## HDLBP – High density lipoprotein binding protein, Canis lupus

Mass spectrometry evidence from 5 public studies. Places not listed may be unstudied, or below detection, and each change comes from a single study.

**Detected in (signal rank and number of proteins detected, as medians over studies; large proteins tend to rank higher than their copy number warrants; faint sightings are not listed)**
- endothelial colony-forming cells: rank 520 of 7200 (1 study)
- mammary tumor: rank 600 of 2000 (1 study)
- SI-6 cells (Canis lupus familiaris with Influenza A virus): rank 800 of 1300 (1 study)
- MDCK cells (Canis lupus familiaris with Influenza A virus): rank 810 of 1300 (1 study)

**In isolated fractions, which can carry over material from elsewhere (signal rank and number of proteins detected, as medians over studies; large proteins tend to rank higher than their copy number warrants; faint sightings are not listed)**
- jejunum, mucus: rank 710 of 3500 (1 study)
- duodenum, mucus: rank 750 of 3300 (1 study)
- ileum, mucus: rank 920 of 3100 (1 study)
- distal colon, mucus: rank 1000 of 3600 (1 study)

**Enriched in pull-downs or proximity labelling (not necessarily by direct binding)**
- streptavidin pull-downs from canine MDCK cells stably expressing OSBP-TurboID-HA vs streptavidin pull-downs from wild-type canine MDCK cells without TurboID | OSBP-TurboID vs wild-type cells without TurboID | 4.8-fold (n=3)